Homo sapiens SCARB2 – Lysosome membrane protein 2 (entries 1 to 290 of 1162)

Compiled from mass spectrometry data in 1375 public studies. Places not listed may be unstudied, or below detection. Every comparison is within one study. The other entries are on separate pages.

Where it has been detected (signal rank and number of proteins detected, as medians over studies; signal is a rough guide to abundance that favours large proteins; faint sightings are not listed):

  valve interstitial cells | rank 78 of 7600 (1 study)
  differentiated neurons | rank 86 of 3200 (1 study)
  osteoblasts | rank 140 of 7100 (1 study)
  coronary artery smooth muscle cells | rank 140 of 3600 (2 studies, 89 to 180)
  proximal tubular epithelial cells | rank 190 of 6400 (1 study)
  bile duct | rank 160 of 4600 (1 study)
  hepatic stellate cells | rank 210 of 6400 (1 study)
  macrophages | rank 170 of 3600 (2 studies, 85 to 260)
  cardiac endothelial cells | rank 270 of 8400 (1 study)
  3D bone model | rank 170 of 3300 (1 study)
  WI-38 cells | rank 150 of 2500 (1 study)
  iPSC-derived midbrain dopaminergic neurons | rank 270 of 6800 (2 studies, 78 to 460)
  hepatocyte-like cells | rank 190 of 3300 (1 study)
  VCaP cells | rank 270 of 6300 (2 studies, 250 to 290)
  LGG275 astrocytoma cells | rank 280 of 5300 (1 study)
  blood outgrowth endothelial cells | rank 350 of 8300 (1 study)
  lung endothelial cells | rank 360 of 8500 (1 study)
  kidney endothelial cells | rank 360 of 8500 (1 study)
  iPSC-derived retinal pigment epithelium | rank 350 of 7600 (1 study)
  kidney tubular epithelial cells | rank 390 of 9200 (1 study)
  retinal pigment epithelium | rank 340 of 7100 (1 study)
  liver endothelial cells | rank 380 of 8400 (1 study)
  astrocytes (Homo sapiens with Severe acute respiratory syndrome coronavirus 2) | rank 320 of 5600 (1 study)
  cancer-associated fibroblasts | rank 350 of 6700 (2 studies, 340 to 370)
  brown adipocytes | rank 240 of 3100 (1 study)
  hTERT-BJ-5ta fibroblasts | rank 210 of 2300 (1 study)
  HFF-1 cells (Homo sapiens with Human betaherpesvirus 5) | rank 310 of 5100 (1 study)
  IMR-32 cells | rank 250 of 3200 (1 study)
  decidua | rank 200 of 1900 (1 study)
  brain endothelial cells | rank 420 of 8500 (1 study)
  temporal artery | rank 300 of 4200 (1 study)
  astrocytes (Homo sapiens with Human immunodeficiency virus 1 with Severe acute respiratory syndrome coronavirus 2) | rank 350 of 5600 (1 study)
  cortex-derived Silk-Ovarioids | rank 120 of 580 (1 study)
  aortic endothelial cells | rank 380 of 6100 (2 studies, 320 to 430)
  pericytes (Homo sapiens with Severe acute respiratory syndrome coronavirus 2) | rank 390 of 6500 (1 study)
  lentoid bodies | rank 450 of 8700 (1 study)
  limbal epithelial stem cells | rank 320 of 4100 (1 study)
  pericytes (Homo sapiens with Human immunodeficiency virus 1 with Severe acute respiratory syndrome coronavirus 2) | rank 410 of 6500 (1 study)
  differentiated neural progenitor cells | rank 390 of 5900 (1 study)
  iPSC-derived astrocytes (Homo sapiens with JC polyomavirus) | rank 440 of 7600 (1 study)
  iPSC-derived macrophages | rank 350 of 4500 (4 studies, 120 to 570)
  KM12C cells | rank 430 of 6800 (1 study)
  TT cells | rank 470 of 8100 (1 study)
  iPSC-derived astrocytes | rank 440 of 6800 (4 studies, 100 to 540)
  occipital artery | rank 350 of 4200 (1 study)
  Hs 578T cells | rank 410 of 5800 (1 study)
  cholangiocytes | rank 480 of 7500 (1 study)
  N/TERT-1 keratinocytes | rank 460 of 6900 (1 study)
  placenta barrier model | rank 470 of 7000 (1 study)
  AMO-1 cells | rank 410 of 5300 (1 study)
  cardiac fibroblasts | rank 320 of 3200 (2 studies, 240 to 410)
  synovial fibroblasts | rank 370 of 4100 (2 studies, 290 to 450)
  gingival fibroblasts (Homo sapiens with Human alphaherpesvirus 1) | rank 420 of 5200 (1 study)
  medulla-derived Silk-Ovarioids | rank 140 of 580 (1 study)
  microglia | rank 510 of 7200 (1 study)
  HFF-1 cells (Homo sapiens with Monkeypox virus) | rank 330 of 3000 (1 study)
  cardiac microtissue | rank 350 of 3300 (1 study)
  prostate cancer organoids | rank 510 of 7100 (1 study)
  bone marrow stromal cells | rank 320 of 2800 (2 studies, 240 to 400)
  neuroepithelial stem cells | rank 350 of 3200 (1 study)
  dermal fibroblasts | rank 460 of 5300 (10 studies, middle half 260 to 620)
  metastatic pancreatic ductal adenocarcinoma tumor | rank 530 of 7000 (1 study)
  myospheres | rank 320 of 2500 (1 study)
  H441 cells | rank 560 of 7600 (3 studies, 170 to 780)
  OV231 cells | rank 540 of 7200 (1 study)
  Calu-3 cells | rank 550 of 7400 (2 studies, 410 to 690)
  KM12SM cells | rank 530 of 6700 (1 study)
  dentate gyrus | rank 450 of 4900 (1 study)
  lung adenocarcinoma cells | rank 490 of 5600 (3 studies, 280 to 3900)
  Tig120 fibroblasts | rank 380 of 3500 (1 study)
  KM12L4a cells | rank 490 of 5600 (1 study)
  prostate tumor orthograft (Homo sapiens with Mus musculus) | rank 360 of 3000 (1 study)
  endothelial colony forming cells | rank 600 of 8300 (1 study)
  colon goblet cells | rank 540 of 6800 (1 study)
  thoracic aorta | rank 550 of 6800 (1 study)
  astrocytes | rank 420 of 4000 (3 studies, 380 to 860)
  intestinal organoid monolayers (Homo sapiens with microbial community) | rank 540 of 6300 (1 study)
  bone marrow mesenchymal progenitor cells | rank 400 of 3500 (1 study)
  LNCaP AI cells | rank 560 of 6700 (1 study)
  liver spheroids | rank 420 of 3700 (2 studies, 400 to 430)
  WM239A cells | rank 590 of 7200 (1 study)
  bone marrow stromal stem cells | rank 420 of 3700 (1 study)
  iPSC-derived microglia | rank 480 of 4800 (4 studies, 110 to 1900)
  testicular peritubular cells | rank 360 of 2600 (2 studies, 180 to 530)
  D283 Med cells | rank 690 of 9600 (1 study)
  tumor-associated macrophages | rank 490 of 4700 (2 studies)
  melanoma | rank 620 of 7300 (3 studies, 480 to 1000)
  pancreatic islets | rank 490 of 4700 (3 studies, 490 to 950)
  Huh7 cells (Homo sapiens with MERS coronavirus) | rank 600 of 6900 (1 study)
  adipose-derived stem cells | rank 400 of 3100 (1 study)
  U251 cells | rank 530 of 5400 (3 studies, 450 to 1100)
  LS1034 cells | rank 640 of 7900 (1 study)
  KGN cells | rank 460 of 4100 (3 studies, 330 to 650)
  bone marrow mesenchymal stromal cells | rank 510 of 4800 (2 studies, 270 to 750)
  brainstem | rank 460 of 4000 (1 study)
  organotypic epidermis | rank 610 of 6700 (1 study)
  THP-1 macrophages (Homo sapiens with Vaccinia virus) | rank 640 of 7200 (1 study)
  adrenal medulla | rank 370 of 2400 (1 study)
  thyroid | rank 340 of 2100 (2 studies, 300 to 390)
  iPSC-derived endothelial cells | rank 630 of 6700 (1 study)
  SGBS preadipocytes | rank 400 of 2600 (1 study)
  skin dermal-epidermal junction | rank 240 of 920 (1 study)
  foreskin fibroblasts | rank 430 of 3000 (3 studies, 400 to 620)
  NCI-H660 cells | rank 760 of 9500 (1 study)
  pericytes | rank 630 of 6500 (1 study)
  stem cell-derived islets | rank 540 of 4700 (1 study)
  ARPE-19 cells | rank 640 of 6600 (2 studies, 620 to 670)
  SaOS-2 cells | rank 660 of 7000 (1 study)
  BT-549 cells | rank 610 of 5900 (4 studies, 180 to 1200)
  Calu-3 cells (Homo sapiens with Severe acute respiratory syndrome coronavirus 2) | rank 680 of 7400 (4 studies, 630 to 1600)
  patient-derived tumoroids | rank 650 of 6600 (1 study)
  CHP-212 cells | rank 350 of 1900 (1 study)
  IMR-90 cells | rank 700 of 7500 (1 study)
  monocyte-derived macrophages | rank 500 of 3900 (10 studies, middle half 300 to 760)
  pancreatic neuroendocrine neoplasm | rank 680 of 7000 (1 study)
  cortical organoids | rank 560 of 4800 (5 studies, 380 to 780)
  hCMEC/D3 cells | rank 600 of 5500 (2 studies, 520 to 680)
  LX-2 cells | rank 700 of 7300 (2 studies, 180 to 1200)
  COR-L24 cells | rank 750 of 8500 (1 study)
  bronchoalveolar lavage fluid | rank 460 of 3200 (2 studies, 230 to 700)
  liver sinusoidal endothelial cells | rank 680 of 6800 (1 study)
  olfactory mucosa | rank 470 of 3300 (1 study)
  skin tumor | rank 660 of 6500 (1 study)
  ReN-derived astrocytes | rank 400 of 2300 (1 study)
  BT40 cells | rank 570 of 4600 (1 study)
  lung microvascular endothelial cells | rank 570 of 4600 (1 study)
  pancreatic duct-like organoids | rank 600 of 5200 (2 studies, 72 to 1100)
  pancreatic β-like cell spheroids | rank 410 of 2400 (1 study)
  iPSC-derived neural cells | rank 780 of 8300 (1 study)
  intestinal epithelial cell monolayers | rank 630 of 5500 (1 study)
  fibroblasts | rank 650 of 5700 (6 studies, 340 to 2200)
  nasal epithelium ALI culture (Homo sapiens with Severe acute respiratory syndrome coronavirus 2) | rank 570 of 4300 (1 study)
  AGS cells | rank 630 of 5300 (3 studies, 620 to 870)
  exocrine pancreas | rank 660 of 5800 (2 studies, 610 to 720)
  synovial membrane | rank 730 of 7000 (1 study)
  HGEK-16 gingival keratinocytes (Homo sapiens with Aggregatibacter aphrophilus with Aggregatibacter actinomycetemcomitans) | rank 510 of 3300 (1 study)
  H4 cells | rank 630 of 5100 (1 study)
  mesangial cells | rank 740 of 6800 (1 study)
  HUVEC | rank 700 of 6000 (7 studies, 280 to 1300)
  HGEK-16 gingival keratinocytes (Homo sapiens with Aggregatibacter actinomycetemcomitans) | rank 520 of 3300 (1 study)
  HGEK-16 gingival keratinocytes (Homo sapiens with Aggregatibacter aphrophilus) | rank 520 of 3300 (1 study)
  nasal epithelium ALI culture | rank 600 of 4300 (1 study)
  Ewing sarcoma cells | rank 790 of 7300 (1 study)
  SW48 cells | rank 540 of 3400 (1 study)
  lung airway cells | rank 360 of 1500 (1 study)
  Purkinje cells | rank 540 of 3400 (1 study)
  skeletal muscle myotubes | rank 540 of 3400 (2 studies, 480 to 610)
  umbilical vein endothelial cells | rank 600 of 4100 (6 studies, 380 to 1200)
  CuFi-5 cells | rank 570 of 3700 (1 study)
  MCF7 and T47D cells | rank 800 of 7400 (1 study)
  NB1 cells | rank 860 of 8300 (2 studies, 700 to 1000)
  THP-1 macrophages | rank 590 of 4000 (10 studies, middle half 440 to 720)
  pancreatic tumor epithelium | rank 530 of 3200 (1 study)
  451Lu cells | rank 600 of 4000 (1 study)
  DKFZ-BT66 cells | rank 720 of 5700 (1 study)
  MKL-1 cells (Homo sapiens with Merkel cell polyomavirus) | rank 600 of 3900 (1 study)
  brain microvascular endothelial cells | rank 670 of 4900 (5 studies, 440 to 790)
  mature scar | rank 360 of 1400 (1 study)
  internal thoracic artery endothelial cells | rank 530 of 3000 (1 study)
  SH-SY5Y cells | rank 820 of 7100 (15 studies, middle half 730 to 1100)
  glioblastoma cells | rank 590 of 3600 (7 studies, 91 to 1300)
  HD-MB03 cells | rank 640 of 4300 (2 studies, 280 to 1000)
  myocardium | rank 520 of 2800 (1 study)
  iPSC-derived neuronal cells | rank 860 of 7600 (1 study)
  mammary xenograft tumor (Homo sapiens with Mus musculus) | rank 890 of 8100 (1 study)
  HSMM-C3 cells | rank 640 of 4100 (1 study)
  temporal cortex | rank 690 of 4800 (2 studies, 550 to 830)
  telencephalic organoids | rank 760 of 5900 (1 study)
  aortic smooth muscle cells | rank 720 of 5300 (1 study)
  granulosa cells | rank 640 of 4000 (4 studies, 310 to 900)
  lung tumor | rank 690 of 4700 (5 studies, 460 to 820)
  substantia nigra | rank 720 of 5000 (2 studies, 440 to 1000)
  enteroids | rank 810 of 6300 (1 study)
  epidermal keratinocytes | rank 560 of 2900 (3 studies, 280 to 840)
  lung alveoli | rank 420 of 1700 (1 study)
  cytotrophoblast progenitor cells | rank 560 of 2900 (1 study)
  medulloblastoma | rank 920 of 7700 (2 studies, 510 to 1300)
  cultured adipocytes | rank 810 of 6000 (1 study)
  neurons | rank 800 of 5800 (1 study)
  articular chondrocytes | rank 660 of 4000 (2 studies, 240 to 1100)
  carotid atherosclerotic plaque | rank 580 of 3000 (2 studies, 480 to 680)
  Huh7 cells (Homo sapiens with SARS coronavirus) | rank 850 of 6500 (1 study)
  RPE1 cells | rank 720 of 4600 (3 studies, 360 to 1500)
  EBC-1 cells | rank 750 of 5000 (2 studies, 430 to 1100)
  primary hepatocytes | rank 740 of 4900 (3 studies, 680 to 1100)
  bronchial epithelial cells (Homo sapiens with Severe acute respiratory syndrome-related coronavirus) | rank 790 of 5400 (1 study)
  adrenal gland | rank 850 of 6300 (3 studies, 390 to 1400)
  pancreatic cancer cells | rank 850 of 6300 (3 studies, 750 to 2200)
  cardiac organoids | rank 780 of 5200 (2 studies, 240 to 1300)
  DKFZ-BT40 cells | rank 810 of 5600 (1 study)
  thyroid gland | rank 690 of 4100 (2 studies, 680 to 710)
  liver metastasis | rank 910 of 7000 (1 study)
  pancreatic tumor | rank 770 of 5100 (4 studies, 700 to 1000)
  HBLAK cells | rank 540 of 2400 (1 study)
  menstrual blood-derived mesenchymal stem cells | rank 390 of 1300 (1 study)
  HFFF2 cells | rank 900 of 6700 (1 study)
  olfactory neuroepithelial cells | rank 600 of 2900 (1 study)
  HFF-1 cells | rank 750 of 4700 (4 studies, 350 to 920)
  rectal cancer | rank 700 of 4000 (1 study)
  endometrial stromal cells | rank 390 of 1300 (1 study)
  GSC456 glioblastoma stem cells | rank 930 of 7000 (1 study)
  iPSC-derived midbrain progenitor cells | rank 910 of 6700 (1 study)
  esophagus | rank 650 of 3400 (5 studies, 57 to 2000)
  midbrain organoids | rank 740 of 4400 (2 studies, 640 to 840)
  HGEK-16 gingival keratinocytes | rank 620 of 3100 (1 study)
  double-positive cells | rank 850 of 5800 (1 study)
  OPM-2 cells | rank 1000 of 8100 (1 study)
  SCC13 cells | rank 740 of 4400 (1 study)
  Merkel cell carcinoma xenograft tumor (Homo sapiens with Mus musculus) | rank 1200 of 11000 (1 study)
  prostate | rank 570 of 2500 (4 studies, 340 to 900)
  LNCaP cells | rank 800 of 5000 (8 studies, middle half 430 to 950)
  cortical neurons | rank 530 of 2200 (1 study)
  RMG-1 cells | rank 580 of 2500 (1 study)
  stem cell-derived cardiomyocyte aggregates | rank 720 of 4000 (1 study)
  colorectal adenoma | rank 840 of 5200 (2 studies, 810 to 860)
  jejunal enteroids | rank 950 of 6700 (1 study)
  brain organoids (Homo sapiens with Oropouche virus) | rank 840 of 5200 (1 study)
  THP-1 cells (Homo sapiens with Mycobacterium marinum) | rank 650 of 3100 (1 study)
  lung | rank 660 of 3200 (10 studies, middle half 620 to 790)
  MAST109 cells | rank 1100 of 8700 (1 study)
  bronchial epithelial cells (Homo sapiens with Severe acute respiratory syndrome coronavirus 2) | rank 870 of 5400 (1 study)
  U-87 MG cells | rank 850 of 5200 (4 studies, 500 to 1700)
  Huh7 cells | rank 980 of 6900 (13 studies, middle half 840 to 1300)
  MEL202 R625G-DEG cells | rank 1100 of 7900 (1 study)
  breast | rank 780 of 4200 (4 studies, 380 to 1200)
  choroid plexus organoids | rank 950 of 6300 (1 study)
  urinary bladder | rank 810 of 4600 (1 study)
  iris | rank 630 of 2800 (1 study)
  vertebra | rank 910 of 5700 (1 study)
  amniotic fluid cells | rank 630 of 2700 (1 study)
  paraganglioma | rank 710 of 3500 (1 study)
  HFF cells infected with parasites (Toxoplasma gondii with Homo sapiens) | rank 770 of 4000 (1 study)
  gastric tumor tissue | rank 470 of 1500 (1 study)
  meningioma | rank 570 of 2100 (1 study)
  neural stem cells | rank 1100 of 8400 (2 studies, 1000 to 1300)
  liver | rank 840 of 4700 (20 studies, middle half 590 to 1200)
  transplanted colon organoids | rank 840 of 4700 (1 study)
  hepatocyte spheroids | rank 700 of 3200 (3 studies, 650 to 960)
  iPSC-derived dopaminergic neurons | rank 1200 of 8800 (1 study)
  bone marrow mesenchymal stem cells | rank 780 of 4000 (3 studies, 650 to 1000)
  kidney organoids | rank 770 of 3800 (2 studies, 680 to 860)
  exocrine pancreas parenchyma | rank 620 of 2500 (1 study)
  podocytes | rank 640 of 2700 (2 studies, 380 to 900)
  OE19 cells | rank 710 of 3200 (1 study)
  pleura | rank 930 of 5500 (1 study)
  myotubes | rank 630 of 2500 (3 studies, 220 to 1000)
  induced hepatocytes | rank 980 of 5900 (1 study)
  giant cell tumor of bone cells | rank 1100 of 7000 (1 study)
  iPSC-derived cortical neurons | rank 950 of 5500 (2 studies, 720 to 1200)
  AML blasts | rank 970 of 5800 (2 studies, 550 to 1400)
  iPSC-derived cardiomyocytes | rank 990 of 6000 (7 studies, 680 to 2800)
  dermal lymphatic endothelial cells | rank 880 of 4600 (1 study)
  hepatic progenitor cells | rank 750 of 3400 (1 study)
  HCT-15 cells | rank 990 of 5900 (2 studies, 460 to 1500)
  mesenchymal stem cells | rank 900 of 4800 (4 studies, 200 to 3200)
  oral squamous cell carcinoma | rank 880 of 4600 (1 study)
  adipocytes | rank 800 of 3700 (2 studies, 670 to 920)
  hepatocytes | rank 780 of 3500 (7 studies, 630 to 980)
  glomeruli | rank 810 of 3800 (2 studies, 580 to 1000)
  pancreatic stellate cells | rank 850 of 4200 (1 study)
  epithelium overlying fibroblastic foci | rank 660 of 2500 (1 study)
  SK-MEL-28 cells | rank 1100 of 7000 (2 studies, 890 to 1300)
  anterior lens capsule | rank 980 of 5500 (1 study)
  NCH82 cells | rank 680 of 2600 (1 study)
  mitral valve | rank 720 of 3000 (1 study)
  cortical plate | rank 680 of 2600 (1 study)
  skull | rank 870 of 4200 (2 studies, 860 to 880)
  QH cells | rank 800 of 3500 (1 study)
  glioma stem cells | rank 1100 of 7000 (3 studies, 420 to 1600)
  RD cells | rank 1200 of 7700 (2 studies, 770 to 1600)
  fibroblastic foci | rank 600 of 2000 (2 studies, 330 to 870)
  feces | rank 330 of 610 (1 study)
  glomerulus | rank 580 of 1800 (5 studies, 280 to 730)
  BE(2)-C cells | rank 1000 of 5400 (2 studies, 440 to 1600)
  cerebral organoids | rank 1000 of 5400 (9 studies, middle half 730 to 1400)
  myoblasts (Homo sapiens with Zika virus) | rank 780 of 3300 (1 study)
  ERα-CALUX cells | rank 940 of 4700 (1 study)
  iPSC-derived cardioids | rank 920 of 4600 (1 study)
  SU.86.86 cells | rank 1200 of 7900 (1 study)
  epiretinal membrane | rank 460 of 1200 (1 study)
  KURAMOCHI cells | rank 980 of 5100 (1 study)
  glioblastoma stem cells | rank 740 of 2900 (2 studies, 420 to 1100)
  honeycomb cyst airway | rank 820 of 3500 (1 study)
  dermis | rank 690 of 2500 (2 studies, 130 to 1200)
  coronary artery endothelial cells | rank 860 of 3900 (4 studies, 560 to 3200)
  A549-ACE2 cells (Homo sapiens with Severe acute respiratory syndrome-related coronavirus) | rank 1000 of 5700 (1 study)
  myoblasts | rank 720 of 2700 (2 studies, 710 to 720)
  SNU-387 cells | rank 1100 of 6300 (2 studies, 190 to 2000)
  U2OS cells | rank 1000 of 5400 (17 studies, middle half 560 to 2000)
  small airway | rank 720 of 2600 (1 study)